Irs1 – Insulin receptor substrate 1 in Mus musculus (entries 1 to 121 of 243)

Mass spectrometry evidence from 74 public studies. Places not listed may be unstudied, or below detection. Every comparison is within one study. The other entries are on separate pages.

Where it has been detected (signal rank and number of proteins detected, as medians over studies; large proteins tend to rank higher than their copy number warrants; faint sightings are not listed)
hepatoma cells	rank 1400 of 8600 (1 study)
3T3-L1 adipocytes	rank 1100 of 2200 (1 study)
primary myoblasts	rank 2200 of 6000 (1 study)
muscle stem cells	rank 2600 of 6900 (1 study)
adipose tissue	rank 2800 of 6500 (1 study)
MIN6 cells	rank 3200 of 8300 (1 study)
cortical neurons	rank 3300 of 8600 (1 study)
fibroblasts	rank 3300 of 7900 (1 study)
C2C12 cells	rank 3100 of 6100 (2 studies, 2400 to 3800)
C2C12 myotubes	rank 2500 of 3600 (1 study)
podocytes	rank 3600 of 7400 (1 study)
quadriceps muscle	rank 2800 of 4000 (1 study)
glomeruli	rank 4400 of 9700 (1 study)
heart	rank 3500 of 6000 (1 study)
anterior presomitic mesoderm	rank 4000 of 7500 (1 study)
liver	rank 3800 of 6500 (14 studies, middle half 3200 to 4300)
posterior presomitic mesoderm	rank 4000 of 7400 (1 study)
retina	rank 3600 of 5800 (1 study)
diaphragm	rank 3700 of 6100 (1 study)
mIMCD3 cells	rank 3600 of 5400 (1 study)
lung adenocarcinoma cells	rank 3600 of 5500 (1 study)
femur	rank 3800 of 6200 (1 study)
NIH-3T3 cells	rank 4100 of 6800 (1 study)
LM3 cells	rank 3800 of 5800 (1 study)
embryonic fibroblasts	rank 4600 of 7700 (3 studies, 3400 to 4700)
forearm bone	rank 4200 of 6400 (1 study)
ovary	rank 4700 of 7900 (1 study)
cardiac outflow tract	rank 4300 of 6200 (1 study)
pancreatic cancer cells	rank 4600 of 7100 (1 study)
pelvis	rank 4200 of 6100 (1 study)
tenocytes	rank 4300 of 6200 (1 study)
Hepa 1-6 cells	rank 4800 of 7800 (1 study)
gonadal adipose tissue	rank 4400 of 6400 (1 study)
kidney glomerulus	rank 5300 of 8800 (1 study)
glomerulus	rank 4800 of 7400 (2 studies, 4200 to 5400)
embryo head	rank 5000 of 7400 (1 study)
brain	rank 5800 of 9700 (2 studies, 5300 to 6300)
somites	rank 5200 of 7500 (1 study)
kidney	rank 6200 of 11000 (1 study)
striatum	rank 5900 of 8800 (1 study)

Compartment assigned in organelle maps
cytoplasm	liver

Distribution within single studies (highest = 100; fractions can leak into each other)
liver 100, brain 59, kidney 47
fractions of neural stem cells: cytosol 100, whole 86, nucleus 42

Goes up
wild-type C. rodentium-attached cells (6 dpi) vs uninfected — EpCAM+ colonic epithelial cells sorted from distal colon of C57BL/6 mice — 1.4x (n=3)
Ctu1 knockout vs control, both DMSO — mouse EPP2 pancreatic cancer cells with doxycycline-induced Cas9 — 1.7x (n=5)
Elp3 knockout vs control, both DMSO — mouse EPP2 pancreatic cancer cells with doxycycline-induced Cas9 — 1.8x (n=5)
50 nM rapamycin (40 h) vs DMSO in control cells — mouse EPP2 pancreatic cancer cells with doxycycline-induced Cas9 — 1.6x (n=5)
Ctu1 knockout vs control, both with 50 nM rapamycin — mouse EPP2 pancreatic cancer cells with doxycycline-induced Cas9 — 1.6x (n=5)
Rbm20 P635L knock-in vs wild type — NP-40 soluble fraction of left ventricles of 14-17 week old mice — 1.4x (n=6)
Rbm20 R636Q knock-in vs wild type — NP-40 soluble fraction of left ventricles of 14-17 week old mice — 1.7x (n=6)
Foxn1 overexpression vs GFP control, both in hypoxia — cultured mouse keratinocytes co-cultured with dermal fibroblasts — 1.6x
Oat knockout vs heterozygous — retina of Oat mutant mouse line — 1.6x (n=4)

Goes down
high-fat diet vs normal chow diet — interscapular brown adipose tissue of mice — 2.1x (n=4)
NMDA-induced chemical LTD vs untreated — primary cortical neurons cultured from E16.5 C57BL/6 mouse embryos — 1.4x (n=4)
CYLD-deficient vs wild-type, day 4 of reprogramming — mouse embryonic fibroblasts and early iPSC colonies during reprogramming with Yamanaka factors — quantified only in WT day 4 (n=3)
day 3 vs day 0 of reprogramming, wild-type — mouse embryonic fibroblasts and early iPSC colonies during reprogramming with Yamanaka factors — 2.1x (n=3)
day 3 vs day 0 of reprogramming, CYLD-deficient — mouse embryonic fibroblasts and early iPSC colonies during reprogramming with Yamanaka factors — 1.7x (n=3)
6-AN/Cys@ZIF-8 (24 h) vs untreated — mouse Hepa1-6 hepatoma cells — 1.7x (n=4)
Lrrc58 siRNA A vs scramble siRNA — primary hepatocytes isolated from mouse liver, cultured — 1.5x (n=5)
Lrrc58 siRNA B vs scramble siRNA — primary hepatocytes isolated from mouse liver, cultured — 1.5x (n=5)
hepatocyte Tsc1 knockout with RagA GTP vs wild type — livers of adult female mice after 24 h fasting — 2x (n=4)
24 h 2D culture of primary hepatocytes vs whole liver — primary hepatocytes isolated from liver of adult male C57BL/6NTac mice and 2D-cultured vs liver of adult male C57BL/6NTac mice — 7.1x (n=8)
imiquimod with vehicle gel vs vehicle gel only — back skin of adult mice — 2.8x (n=6)

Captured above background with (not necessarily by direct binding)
FLAG-C18ORF25 pull-down vs FLAG-GFP alone, basal state — anti-FLAG pull-downs from mouse C2C12 myotubes expressing FLAG-C18ORF25 vs anti-FLAG pull-downs from mouse C2C12 myotubes expressing FLAG-GFP — 3.1x (n=4)
HDAC1-FLAG pull-down vs control pull-down — anti-FLAG pull-downs from mouse embryonic fibroblasts — quantified only in HDAC1-FLAG (n=4)
BIN1 isoform 1-TurboID vs cytosolic TurboID proximity labeling — streptavidin pull-downs of TurboID-biotinylated proteins from mouse N2a neuroblastoma cells stably expressing TurboID, labelled with 50 µM biotin for 30 min — 3.5x (n=3)
Avi-PLEKHS1 pull-down vs untagged control pull-down, Pten wild type — streptavidin pull-downs from prostate of mice — 2.1x (n=2)

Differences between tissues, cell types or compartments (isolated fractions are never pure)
cranial vs spinal motor neurons, both untreated at 0 h — Mus musculus — 2.1x lower (n=2)
liver vs brain — Mus musculus — 1.7x higher (n=2)
nucleus vs whole cell input — mouse neural stem cells — 2.1x lower (n=4)
nucleus vs cytosol — mouse neural stem cells — 2.4x lower (n=4)
somites vs anterior PSM at timepoint 1 — Mus musculus — 1.8x lower (n=4)
somites vs anterior PSM at timepoint 2 — Mus musculus — 1.7x lower (n=4)

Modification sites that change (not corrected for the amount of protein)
S1074 phosphorylation (P35569): chronic insulin vs untreated, both insulin-stimulated — mouse 3T3-L1 adipocytes differentiated in culture — 2.5x lower (n=4)
S1074 phosphorylation (P35569): dexamethasone vs untreated, both insulin-stimulated — mouse 3T3-L1 adipocytes differentiated in culture — 2.5x lower (n=4)
S1074 phosphorylation (P35569): chronic insulin vs untreated, both unstimulated — mouse 3T3-L1 adipocytes differentiated in culture — 2.7x lower (n=4)
S1074 phosphorylation (P35569): dexamethasone vs untreated, both unstimulated — mouse 3T3-L1 adipocytes differentiated in culture — 2.6x lower (n=4)
S1074 phosphorylation (P35569): high KCl (56 mM, 5 min) vs low KCl (5.6 mM, 5 min) — cultured hippocampal neurons from mouse embryos (DIV21) — 1.9x lower (n=4)
S1096 phosphorylation (P35569): insulin stimulation vs no insulin, both untreated — 3T3-L1 adipocytes differentiated in culture from fibroblasts — 2.8x higher (n=4)
S1096 phosphorylation (P35569): insulin (100 nM, 10 min) vs no insulin, in control cells — mouse 3T3-L1 adipocytes differentiated in culture — 2.8x higher (n=6)
S1096 phosphorylation (P35569): insulin (100 nM, 10 min) vs no insulin, in dexamethasone-treated cells — mouse 3T3-L1 adipocytes differentiated in culture — 3.4x higher (n=4)
S1096 phosphorylation (P35569): insulin (100 nM, 10 min) vs no insulin, in TNF-treated cells — mouse 3T3-L1 adipocytes differentiated in culture — 2.8x higher (n=4)
S1096 phosphorylation (P35569): insulin (100 nM, 10 min) vs no insulin, in MPQ-treated cells — mouse 3T3-L1 adipocytes differentiated in culture — 3.6x higher (n=4); this study has 3 more such comparisons
S1096 phosphorylation (P35569): long-acting glucagon analogue vs vehicle, chow diet — liver of mice — 5.5x higher (n=4)
S1097 phosphorylation (P35569): chronic insulin vs untreated, both insulin-stimulated — mouse 3T3-L1 adipocytes differentiated in culture — 2.4x lower (n=4)
S1097 phosphorylation (P35569): dexamethasone vs untreated, both insulin-stimulated — mouse 3T3-L1 adipocytes differentiated in culture — 1.8x lower (n=4)
S1097 phosphorylation (P35569): HBSS starvation (1 h) vs fed DMEM, in ULK1-re-expressing cells — ULK1/ULK2 double knockout mouse embryonic fibroblasts — 2.1x lower (n=5)
S1097 phosphorylation (P35569): 72 h of epiblast-like cell induction vs untreated — mouse embryonic stem cells (E14TG2a) differentiated towards epiblast-like cells — 6.6x higher (n=4)
S1097 phosphorylation (P35569): enalapril and metoprolol vs saline, in sham-operated mice — left ventricle tissue of adult mice — 1.7x higher (n=6)
S1097 phosphorylation (P35569): day 3 vs day 1 after plating, Erk1 R84H — mouse NIH3T3 cell clones stably expressing human Erk1 — 10x lower (n=3)
S1097 phosphorylation (P35569): BVD-523 vs no inhibitor, Erk1 R84S, day 3 — mouse NIH3T3 cell clones stably expressing human Erk1 — 7.9x lower (n=3)
S1139 phosphorylation (P35569): long-acting glucagon analogue vs vehicle, chow diet — liver of mice — 2.1x higher (n=4)
S1214 phosphorylation (P35569): dexamethasone vs untreated, both unstimulated — mouse 3T3-L1 adipocytes differentiated in culture — 3.7x lower (n=4)
S1214 phosphorylation (P35569): day 3 vs day 1 after plating, Erk1 R84H — mouse NIH3T3 cell clones stably expressing human Erk1 — 2x higher (n=3)
S1224 phosphorylation (P35569): chronic insulin vs untreated, both insulin-stimulated — mouse 3T3-L1 adipocytes differentiated in culture — 3x higher (n=4)
S131 phosphorylation (P35569): chronic insulin vs untreated, both insulin-stimulated — mouse 3T3-L1 adipocytes differentiated in culture — 2.3x lower (n=4)
S131 phosphorylation (P35569): dexamethasone vs untreated, both insulin-stimulated — mouse 3T3-L1 adipocytes differentiated in culture — 3x lower (n=4)
S135 phosphorylation (P35569): insulin (100 nM, 10 min) vs no insulin, in control cells — mouse 3T3-L1 adipocytes differentiated in culture — quantified only in control insulin (n=6)
S136 phosphorylation (P35569): insulin (100 nM, 10 min) vs no insulin, in control cells — mouse 3T3-L1 adipocytes differentiated in culture — quantified only in control insulin (n=6)
S265 phosphorylation (P35569): insulin stimulation vs no insulin, both untreated — 3T3-L1 adipocytes differentiated in culture from fibroblasts — 3.9x higher (n=4)
S265 phosphorylation (P35569): insulin (100 nM, 10 min) vs no insulin, in control cells — mouse 3T3-L1 adipocytes differentiated in culture — 3.3x higher (n=6)
S265 phosphorylation (P35569): insulin (100 nM, 10 min) vs no insulin, in chronic insulin-treated cells — mouse 3T3-L1 adipocytes differentiated in culture — 3.6x higher (n=4)
S265 phosphorylation (P35569): insulin (100 nM, 10 min) vs no insulin, in dexamethasone-treated cells — mouse 3T3-L1 adipocytes differentiated in culture — 12x higher (n=4)
S265 phosphorylation (P35569): insulin (100 nM, 10 min) vs no insulin, in TNF-treated cells — mouse 3T3-L1 adipocytes differentiated in culture — 5.5x higher (n=4); this study has 8 more such comparisons
S265 phosphorylation (P35569): Fgfr2 lacking exon 18 fused to Bicc1 vs full-length Fgfr2 fused to Bicc1 — mouse NMuMG mammary epithelial cells stably expressing the indicated construct — 3.1x higher (n=3)
S267 phosphorylation (P35569): insulin (100 nM, 10 min) vs no insulin, in antimycin A-treated cells — mouse 3T3-L1 adipocytes differentiated in culture — 4x higher (n=4)
S268 phosphorylation (P35569): insulin (100 nM, 10 min) vs no insulin, in control cells — mouse 3T3-L1 adipocytes differentiated in culture — quantified only in control insulin (n=6)
S272 phosphorylation (P35569): chronic insulin vs untreated, both insulin-stimulated — mouse 3T3-L1 adipocytes differentiated in culture — 8.6x lower (n=4)
S276 phosphorylation (P35569): chronic insulin vs untreated, both insulin-stimulated — mouse 3T3-L1 adipocytes differentiated in culture — 8.6x lower (n=4)
S3 phosphorylation (P35569): insulin stimulation vs no insulin, both untreated — 3T3-L1 adipocytes differentiated in culture from fibroblasts — 3x higher (n=4)
S3 phosphorylation (P35569): insulin (100 nM, 10 min) vs no insulin, in control cells — mouse 3T3-L1 adipocytes differentiated in culture — 1.9x higher (n=6)
S3 phosphorylation (P35569): insulin (100 nM, 10 min) vs no insulin, in dexamethasone-treated cells — mouse 3T3-L1 adipocytes differentiated in culture — 1.8x higher (n=4)
S3 phosphorylation (P35569): insulin (100 nM, 10 min) vs no insulin, in TNF-treated cells — mouse 3T3-L1 adipocytes differentiated in culture — 2.5x higher (n=4)
S3 phosphorylation (P35569): insulin (100 nM, 10 min) vs no insulin, in MPQ-treated cells — mouse 3T3-L1 adipocytes differentiated in culture — 1.9x higher (n=4); this study has 5 more such comparisons
S3 phosphorylation (P35569): HBSS starvation (1 h) vs fed DMEM, in ULK1-re-expressing cells — ULK1/ULK2 double knockout mouse embryonic fibroblasts — 2.1x lower (n=5)
S3 phosphorylation (P35569): etoposide (0.5 µM, 4 h) vs untreated — mouse embryonic stem cells grown in SILAC medium — 2.6x lower (n=2)
S3 phosphorylation (P35569): long-acting glucagon analogue vs vehicle, chow diet — liver of mice — 1.8x higher (n=4)
S302 phosphorylation (P35569): insulin stimulation vs no insulin, both untreated — 3T3-L1 adipocytes differentiated in culture from fibroblasts — quantified only in control insulin (n=4)
S302 phosphorylation (P35569): insulin (100 nM, 10 min) vs no insulin, in control cells — mouse 3T3-L1 adipocytes differentiated in culture — quantified only in control insulin (n=6)
S302 phosphorylation (P35569): insulin (100 nM, 10 min) vs no insulin, in dexamethasone-treated cells — mouse 3T3-L1 adipocytes differentiated in culture — quantified only in dex insulin (n=4)
S302 phosphorylation (P35569): chronic insulin vs untreated, both insulin-stimulated — mouse 3T3-L1 adipocytes differentiated in culture — 4.2x lower (n=4)